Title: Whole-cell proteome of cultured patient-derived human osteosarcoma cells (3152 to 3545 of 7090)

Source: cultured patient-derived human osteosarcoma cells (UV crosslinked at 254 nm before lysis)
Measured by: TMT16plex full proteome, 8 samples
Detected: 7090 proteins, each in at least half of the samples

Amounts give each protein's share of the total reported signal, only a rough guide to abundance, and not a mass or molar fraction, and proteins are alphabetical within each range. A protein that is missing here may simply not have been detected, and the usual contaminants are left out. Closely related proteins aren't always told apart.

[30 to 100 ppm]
gene,name
A0A0A0MS59,Helicase SRCAP
ABRAXAS2,BRISC complex subunit Abraxas 2
ACP1,Low molecular weight phosphotyrosine protein phosphatase
ACTR1B,Beta-centractin
ADAM9,Disintegrin and metalloproteinase domain-containing protein 9
ADI1,Acireductone dioxygenase
AGAP3,"Arf-GAP with GTPase, ANK repeat and PH domain-containing protein 3"
AGPAT1,1-acyl-sn-glycerol-3-phosphate acyltransferase alpha
AIFM2,Ferroptosis suppressor protein 1
ALG11,"GDP-Man:Man(3)GlcNAc(2)-PP-Dol alpha-1,2-mannosyltransferase"
ALKBH5,RNA demethylase ALKBH5
ALMS1,Alstrom syndrome protein 1
AMPH,Amphiphysin
ANAPC5,Anaphase-promoting complex subunit 5
ANO6,Anoctamin-6
AP3M1,AP-3 complex subunit mu-1
AP3S1,AP-3 complex subunit sigma-1
APLP2,Amyloid beta precursor like protein 2
APTX,Aprataxin
ARHGEF12,Rho guanine nucleotide exchange factor 12
ARHGEF17,Rho guanine nucleotide exchange factor 17
ARL3,ADP-ribosylation factor-like protein 3
ARL6IP5,PRA1 family protein 3
ARMCX3,Armadillo repeat-containing X-linked protein 3
ARMH3,Armadillo-like helical domain-containing protein 3
ARMT1,Damage-control phosphatase ARMT1
ARPP19,cAMP-regulated phosphoprotein 19
ATG9A,Autophagy-related protein 9A
ATP11C,Phospholipid-transporting ATPase
ATP1B1,Sodium/potassium-transporting ATPase subunit beta-1
ATP2C1,Calcium-transporting ATPase
ATP6AP2,Renin receptor
AVEN,Cell death regulator Aven
AXL,Tyrosine-protein kinase receptor UFO
BABAM1,BRISC and BRCA1-A complex member 1
BAX,Apoptosis regulator BAX
BCAT2,"Branched-chain-amino-acid aminotransferase, mitochondrial"
BDH2,Dehydrogenase/reductase SDR family member 6
BECN1,Beclin-1
BPHL,Serine hydrolase BPHL
BRAT1,Integrator complex assembly factor BRAT1
BRD3,Bromodomain-containing protein 3
BRF1,"BRF1 homolog, subunit of RNA polymerase III transcription initiation factor IIIB (S. cerevisiae), isoform CRA_d"
BTN2A1,Butyrophilin subfamily 2 member A1
BUD13,BUD13 homolog
C11orf68,UPF0696 protein C11orf68
C1GALT1C1,C1GALT1-specific chaperone 1
C4B_2,Complement C4-B
CADM1,Cell adhesion molecule 1
CAMK2G,Calcium/calmodulin-dependent protein kinase type II subunit gamma
CAMSAP2,Calmodulin-regulated spectrin-associated protein 2
CARMIL1,F-actin-uncapping protein LRRC16A
CBL,E3 ubiquitin-protein ligase CBL
CBX1,Chromobox protein homolog 1
CCNT1,Cyclin-T1
CD9,Tetraspanin
CDC42,Cell division control protein 42 homolog
CDCA2,Cell division cycle-associated protein 2
CDIPT,CDP-diacylglycerol--inositol 3-phosphatidyltransferase
CDK9,Cyclin-dependent kinase 9
CDKAL1,Threonylcarbamoyladenosine tRNA methylthiotransferase
CGAS,Cyclic GMP-AMP synthase
CGGBP1,CGG triplet repeat-binding protein 1
CHM,Rab proteins geranylgeranyltransferase component A 1
CHP1,Calcineurin B homologous protein 1
CISD2,CDGSH iron-sulfur domain-containing protein 2
CKS1B,Cyclin-dependent kinases regulatory subunit 1
CNBP,CCHC-type zinc finger nucleic acid binding protein
CNTNAP1,Contactin-associated protein 1
COA3,"Cytochrome c oxidase assembly factor 3 homolog, mitochondrial"
COG6,Conserved oligomeric Golgi complex subunit 6
COL4A2,Collagen alpha-2(IV) chain
COMMD3-BMI1,Protein COMMD3-BMI1
CORO1A,Coronin-1A
COX5A,"Cytochrome c oxidase subunit 5A, mitochondrial"
CREBBP,CREB-binding protein
CSGALNACT2,Chondroitin sulfate N-acetylgalactosaminyltransferase 2
CTCF,Transcriptional repressor CTCF
CTH,Cystathionine gamma-lyase
CUL7,Cullin-7
DAG1,Dystroglycan 1
DCBLD2,"Discoidin, CUB and LCCL domain-containing protein 2"
DCP1A,mRNA-decapping enzyme 1A
DECR2,"Peroxisomal 2,4-dienoyl-CoA reductase [(3E)-enoyl-CoA-producing]"
DENND4C,DENN domain-containing protein 4C
DENR,Density-regulated protein
DHRS4,Dehydrogenase/reductase SDR family member 4
DHX8,ATP-dependent RNA helicase DHX8
DNAJC10,DnaJ homolog subfamily C member 10
DNAJC16,DnaJ homolog subfamily C member 16
DNAJC19,Mitochondrial import inner membrane translocase subunit TIM14
DNAJC25,DnaJ homolog subfamily C member 25
DNMBP,Dynamin-binding protein
DPP8,Dipeptidyl peptidase 8
DSN1,Kinetochore-associated protein DSN1 homolog
DVL2,Segment polarity protein dishevelled homolog DVL-2
ECT2,Protein ECT2
EIF2D,Eukaryotic translation initiation factor 2D
EIF3K,Eukaryotic translation initiation factor 3 subunit K
EMC2,ER membrane protein complex subunit 2
EMC8,ER membrane protein complex subunit 8
ENDOD1,Endonuclease domain-containing 1 protein
EPG5,Ectopic P granules protein 5 homolog
EPHB2,Ephrin type-B receptor 2
ERCC3,General transcription and DNA repair factor IIH helicase/translocase subunit XPB
EXOSC2,Exosome complex component RRP4
EXOSC9,Exosome complex component RRP45
FAM111B,Serine protease FAM111B
FAR1,Fatty acyl-CoA reductase 1
FARS2,"Phenylalanine--tRNA ligase, mitochondrial"
FBXO22,F-box only protein 22
FBXW11,F-box/WD repeat-containing protein 11
FCHSD2,F-BAR and double SH3 domains protein 2
FGD4,"FYVE, RhoGEF and PH domain-containing protein 4"
FIBP,Acidic fibroblast growth factor intracellular-binding protein
FMNL2,Formin-like protein 2
FNBP4,Formin-binding protein 4
FOCAD,Focadhesin
FUNDC2,FUN14 domain-containing protein 2
GALE,UDP-glucose 4-epimerase
GATB,"Glutamyl-tRNA(Gln) amidotransferase subunit B, mitochondrial"
GBP2,Guanylate-binding protein 2
GINS4,DNA replication complex GINS protein SLD5
GLB1,Beta-galactosidase
GNA13,Guanine nucleotide-binding protein subunit alpha-13
GNB1L,Guanine nucleotide-binding protein subunit beta-like protein 1
GPAA1,GPI-anchor transamidase component GPAA1
GPC1,Glypican-1
GPC6,Glypican-6
GPN1,GPN-loop GTPase 1
GPX7,Glutathione peroxidase 7
GSDME,Gasdermin-E
GSPT2,Eukaryotic peptide chain release factor GTP-binding subunit ERF3B
GTF2H4,General transcription factor IIH subunit 4
GTPBP10,GTP-binding protein 10
GTSE1,G2 and S phase-expressed protein 1
GUF1,"Translation factor GUF1, mitochondrial"
H1-2,Histone H1.2
HARS2,"Histidine--tRNA ligase, mitochondrial"
HEATR5A,HEAT repeat-containing protein 5A
HEBP1,Heme-binding protein 1
HIVEP1,Zinc finger protein 40
HMGA2,High mobility group protein HMGI-C
HS1BP3,HCLS1-binding protein 3
INTS11,Integrator complex subunit 11
INTS12,Integrator complex subunit 12
INTS14,Integrator complex subunit 14
INTS2,Integrator complex subunit 2
IRAK4,Interleukin-1 receptor-associated kinase 4
IRF2BP1,Interferon regulatory factor 2-binding protein 1
IRS1,Insulin receptor substrate 1
JUP,Junction plakoglobin
KATNB1,Katanin p80 WD40 repeat-containing subunit B1
KGD4,Alpha-ketoglutarate dehydrogenase component 4
KIAA0319L,Dyslexia-associated protein KIAA0319-like protein
KIF1C,Kinesin-like protein KIF1C
KIF20B,Kinesin-like protein KIF20B
KIRREL1,Kin of IRRE-like protein 1
KNOP1,Lysine-rich nucleolar protein 1
L3HYPDH,Trans-3-hydroxy-L-proline dehydratase
LAMA4,Laminin subunit alpha-4
LDLRAP1,Low density lipoprotein receptor adapter protein 1
LEO1,RNA polymerase-associated protein LEO1
LGALS3BP,Galectin-3-binding protein
LIMCH1,LIM and calponin homology domains-containing protein 1
LLGL1,Lethal(2) giant larvae protein homolog 1
LOXL2,Lysyl oxidase homolog 2
LRRC8A,Volume-regulated anion channel subunit LRRC8A
LXN,Latexin
MAEA,Macrophage erythroblast attacher
MAP2K7,Dual specificity mitogen-activated protein kinase kinase 7
MAPK8,Mitogen-activated protein kinase 8
MAPKAPK3,MAP kinase-activated protein kinase 3
MAPRE2,Microtubule-associated protein RP/EB family member 2
MAX,Protein max
MCCC1,"Methylcrotonoyl-CoA carboxylase subunit alpha, mitochondrial"
MCU,"Calcium uniporter protein, mitochondrial"
MECP2,Methyl-CpG-binding protein 2
MECR,"Enoyl-[acyl-carrier-protein] reductase, mitochondrial"
MED14,Mediator of RNA polymerase II transcription subunit 14
MED23,Mediator of RNA polymerase II transcription subunit 23
MED27,Mediator of RNA polymerase II transcription subunit 27
MEMO1,Protein MEMO1
MGST3,"Glutathione S-transferase 3, mitochondrial"
MICAL2,[F-actin]-monooxygenase MICAL2
MICAL3,[F-actin]-monooxygenase MICAL3
MICALL1,MICAL-like protein 1
MLH1,DNA mismatch repair protein Mlh1
MOCS3,Adenylyltransferase and sulfurtransferase MOCS3
MRI1,Methylthioribose-1-phosphate isomerase
MRPL14,Large ribosomal subunit protein uL14m
MRPL16,Large ribosomal subunit protein uL16m
MRPL30,Large ribosomal subunit protein uL30m
MRPL40,Large ribosomal subunit protein mL40
MRPL57,Large ribosomal subunit protein mL63
MRPS14,Small ribosomal subunit protein uS14m
MRPS30,Large ribosomal subunit protein mL65
MRTFB,Myocardin-related transcription factor B
MTCH1,Mitochondrial carrier homolog 1
MTHFS,5-formyltetrahydrofolate cyclo-ligase
MTX1,Metaxin-1
MTX2,Metaxin-2
MVB12A,Multivesicular body subunit 12A
MYL12A,Myosin regulatory light chain 12A
MYL6,Myosin light polypeptide 6
MYL6B,Myosin light chain 6B
NAA35,"N-alpha-acetyltransferase 35, NatC auxiliary subunit"
NAPRT,Nicotinate phosphoribosyltransferase
NCAM2,Neural cell adhesion molecule 2
NCK2,Cytoplasmic protein NCK2
NELFCD,Negative elongation factor C/D
NME2,Nucleoside diphosphate kinase B
NMNAT1,Nicotinamide/nicotinic acid mononucleotide adenylyltransferase 1
NMRAL1,NmrA-like family domain-containing protein 1
NOA1,Nitric oxide-associated protein 1
NOP10,H/ACA ribonucleoprotein complex subunit 3
NOSIP,Nitric oxide synthase-interacting protein
NOTCH2,Neurogenic locus notch homolog protein 2
NRP2,Neuropilin-2
NSMCE3,Non-structural maintenance of chromosomes element 3 homolog
NSMCE4A,Non-structural maintenance of chromosomes element 4 homolog A
NT5DC3,5'-nucleotidase domain-containing protein 3
NTPCR,Cancer-related nucleoside-triphosphatase
NUCKS1,Nuclear ubiquitous casein and cyclin-dependent kinase substrate 1
NUDT9,"ADP-ribose pyrophosphatase, mitochondrial"
NUP88,Nuclear pore complex protein Nup88
OPLAH,5-oxoprolinase
OSBPL11,Oxysterol-binding protein-related protein 11
PACS1,Phosphofurin acidic cluster sorting protein 1
PARL,"Presenilin-associated rhomboid-like protein, mitochondrial"
PCOLCE,Procollagen C-endopeptidase enhancer 1
PDXP,Chronophin
PHC2,Polyhomeotic-like protein 2
PHF23,PHD finger protein 23
PHKA1,"Phosphorylase b kinase regulatory subunit alpha, skeletal muscle isoform"
PHKG2,"Phosphorylase b kinase gamma catalytic chain, liver/testis isoform"
PHPT1,14 kDa phosphohistidine phosphatase
PIBF1,Progesterone-induced-blocking factor 1
PIK3R4,Phosphoinositide 3-kinase regulatory subunit 4
PIP4K2A,Phosphatidylinositol 5-phosphate 4-kinase type-2 alpha
PKD2,Polycystin-2
PLXND1,Plexin-D1
PNKP,Bifunctional polynucleotide phosphatase/kinase
POLD2,DNA polymerase delta subunit 2
POLE,DNA polymerase epsilon catalytic subunit A
POLR3E,DNA-directed RNA polymerase III subunit RPC5
PON2,"Paraoxonase 2, isoform CRA_a"
PPCS,Phosphopantothenate--cysteine ligase
PPIP5K2,Inositol hexakisphosphate and diphosphoinositol-pentakisphosphate kinase 2
PPOX,Protoporphyrinogen oxidase
PPP1CC,Serine/threonine-protein phosphatase PP1-gamma catalytic subunit
PPP1R12C,Protein phosphatase 1 regulatory subunit 12C
PPP1R13L,RelA-associated inhibitor
PPP6R1,Serine/threonine-protein phosphatase 6 regulatory subunit 1
PREB,Guanine nucleotide-exchange factor SEC12
PRMT7,Protein arginine N-methyltransferase 7
PRNP,Major prion protein
PRP4K,Serine/threonine-protein kinase PRP4 homolog
PRPF18,Pre-mRNA-splicing factor 18
PRPF38B,Pre-mRNA-splicing factor 38B
PRPF39,Pre-mRNA-processing factor 39
PSMB9,Proteasome subunit beta type
PTCD2,"Pentatricopeptide repeat-containing protein 2, mitochondrial"
PTPA,Serine/threonine-protein phosphatase 2A activator
QTRT1,Queuine tRNA-ribosyltransferase catalytic subunit 1
RAB12,Ras-related protein Rab-12
RAB24,Ras-related protein Rab-24
RAB31,Ras-related protein Rab-31
RAB3B,Ras-related protein Rab-3B
RAF1,RAF proto-oncogene serine/threonine-protein kinase
RAI1,Retinoic acid-induced protein 1
RAP1B,Ras-related protein Rap-1b
RASAL2,Ras GTPase-activating protein nGAP
RB1,Retinoblastoma-associated protein
RBMS2,"RNA-binding motif, single-stranded-interacting protein 2"
RFX1,MHC class II regulatory factor RFX1
RIOK2,Serine/threonine-protein kinase RIO2
RIOX1,Ribosomal oxygenase 1
RIPK1,Receptor-interacting serine/threonine-protein kinase 1
RPAP1,RNA polymerase II-associated protein 1
RPRD1B,Regulation of nuclear pre-mRNA domain-containing protein 1B
RPS28,Small ribosomal subunit protein eS28
RRAS,Ras-related protein R-Ras
RRP15,RRP15-like protein
RRP36,Ribosomal RNA processing protein 36 homolog
RRP8,Ribosomal RNA-processing protein 8
RTCA,RNA 3'-terminal phosphate cyclase
RTFDC1,Protein RTF2 homolog
SASH1,SAM and SH3 domain-containing protein 1
SCAF4,SR-related and CTD-associated factor 4
SDF2,Stromal cell-derived factor 2
SEC24A,Protein transport protein Sec24A
SEC61A1,Protein transport protein Sec61 subunit alpha isoform 1
SEC61B,Protein transport protein Sec61 subunit beta
SEC62,Translocation protein SEC62
SEPT10,"Septin 10, isoform CRA_c"
SERPINB2,Plasminogen activator inhibitor 2
SETD7,Histone-lysine N-methyltransferase SETD7
SHOC2,Leucine-rich repeat protein SHOC-2
SIN3B,Paired amphipathic helix protein Sin3b
SIPA1L3,Signal-induced proliferation-associated 1-like protein 3
SIRT1,NAD-dependent protein deacetylase sirtuin-1
SKP1,S-phase kinase-associated protein 1
SLC20A1,Sodium-dependent phosphate transporter 1
SLC25A20,Mitochondrial carnitine/acylcarnitine carrier protein
SLC27A4,Long-chain fatty acid transport protein 4
SLC29A1,Equilibrative nucleoside transporter 1
SLC2A1,"Solute carrier family 2, facilitated glucose transporter member 1"
SLC30A7,Zinc transporter 7
SLC35B2,Adenosine 3'-phospho 5'-phosphosulfate transporter 1
SLC38A2,Sodium-coupled neutral amino acid symporter 2
SMC6,Structural maintenance of chromosomes protein 6
SMYD5,Protein-lysine N-trimethyltransferase SMYD5
SORBS3,Vinexin
SORT1,Sortilin
SP100,Nuclear autoantigen Sp-100
SPATS2,Spermatogenesis-associated serine-rich protein 2
SPDL1,Protein Spindly
SPEN,Msx2-interacting protein
SPIN1,Spindlin-1
SRGAP1,SLIT-ROBO Rho GTPase-activating protein 1
SRPK2,SRSF protein kinase 2
SSU72,RNA polymerase II subunit A C-terminal domain phosphatase SSU72
STAMBP,STAM-binding protein
STEAP3,Metalloreductase STEAP3
STK25,Serine/threonine-protein kinase 25
STK26,Serine/threonine-protein kinase 26
STK3,Serine/threonine-protein kinase 3
STRBP,Spermatid perinuclear RNA-binding protein
STXBP5,Syntaxin-binding protein 5
SUDS3,Sin3 histone deacetylase corepressor complex component SDS3
SYNPO2,Synaptopodin-2
SYNRG,Synergin gamma
TAB2,TGF-beta-activated kinase 1 and MAP3K7-binding protein 2
TANC2,Protein TANC2
TAOK1,Serine/threonine-protein kinase TAO1
TBC1D10B,TBC1 domain family member 10B
TBC1D22A,TBC1 domain family member 22A
TBC1D23,TBC1 domain family member 23
TCEB1,Transcription elongation factor B polypeptide 1
TCF20,Transcription factor 20
TCF25,Ribosome quality control complex subunit TCF25
TDP1,Tyrosyl-DNA phosphodiesterase 1
TENM3,Teneurin-3
THAP12,52 kDa repressor of the inhibitor of the protein kinase
THG1L,Probable tRNA(His) guanylyltransferase
TMED8,Protein TMED8
TMEM230,Transmembrane protein 230
TOM1L2,TOM1-like protein 2
TOP3A,DNA topoisomerase 3-alpha
TPST1,Protein-tyrosine sulfotransferase 1
TRAPPC4,Trafficking protein particle complex subunit 4
TRAPPC6B,Trafficking protein particle complex subunit 6B
TRAPPC9,Trafficking protein particle complex subunit 9
TRMT61A,tRNA (adenine(58)-N(1))-methyltransferase catalytic subunit TRMT61A
TSC1,Hamartin
TSPO,Putative peripheral benzodiazepine receptor-related protein
TUBB3,Tubulin beta-3 chain
TUBB4B,Tubulin beta-4B chain
TUT4,Terminal uridylyltransferase 4
TUT7,Terminal uridylyltransferase 7
TYW1,S-adenosyl-L-methionine-dependent tRNA 4-demethylwyosine synthase TYW1
UBE2V2,Ubiquitin-conjugating enzyme E2 variant 2
UBL4A,Ubiquitin-like protein 4A
UBR2,E3 ubiquitin-protein ligase UBR2
UBXN4,UBX domain-containing protein 4
UBXN6,UBX domain-containing protein 6
UCK2,Uridine-cytidine kinase 2
UFSP2,Ufm1-specific protease 2
UGGT2,UDP-glucose:glycoprotein glucosyltransferase 2
UNC119B,Protein unc-119 homolog B
UPF3B,Regulator of nonsense transcripts 3B
UQCRQ,Cytochrome b-c1 complex subunit 8
UROD,Uroporphyrinogen decarboxylase
USP16,Ubiquitin carboxyl-terminal hydrolase 16
USP34,Ubiquitin carboxyl-terminal hydrolase 34
VAV2,Guanine nucleotide exchange factor VAV2
VPS13A,Intermembrane lipid transfer protein VPS13A
VPS33B,Vacuolar protein sorting-associated protein 33B
VTI1B,Vesicle transport through interaction with t-SNAREs homolog 1B
WARS2,"Tryptophan--tRNA ligase, mitochondrial"
WBP2,WW domain-binding protein 2
WDR26,WD repeat-containing protein 26
WDR35,WD repeat-containing protein 35
YEATS4,YEATS domain-containing protein 4
YIPF3,Protein YIPF3
ZC2HC1A,Zinc finger C2HC domain-containing protein 1A
ZC3H7B,Zinc finger CCCH domain-containing protein 7B
ZCCHC3,Zinc finger CCHC domain-containing protein 3
ZFYVE1,Zinc finger FYVE domain-containing protein 1
ZMYM2,Zinc finger MYM-type protein 2
ZNF281,Zinc finger protein 281
ZNF512,Zinc finger protein 512
ZZEF1,Zinc finger ZZ-type and EF-hand domain-containing protein 1